Plasmodium berghei PBANKA_1103400 (60S ribosomal protein L31, putative)

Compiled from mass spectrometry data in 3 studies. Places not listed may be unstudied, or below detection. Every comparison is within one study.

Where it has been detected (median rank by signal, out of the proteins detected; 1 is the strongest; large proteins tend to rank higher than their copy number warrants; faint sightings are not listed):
zygotes; rank 480 of 1200 (1 study)
schizonts; rank 1200 of 1800 (1 study)

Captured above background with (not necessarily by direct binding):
mCherry-PP1c pull-down vs wild-type control pull-down, in anti-RFP pull-downs from Plasmodium berghei ANKA schizonts: 2.8x (n=5)